Titin (APZ42_027627), Daphnia magna

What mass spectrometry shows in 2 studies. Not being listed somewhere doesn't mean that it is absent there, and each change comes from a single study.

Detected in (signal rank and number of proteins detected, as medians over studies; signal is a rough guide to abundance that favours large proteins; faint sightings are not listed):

whole organism	no. 380 of 2300 (1 study)
whole body	no. 880 of 4400 (1 study)
gut	no. 2800 of 5000 (1 study)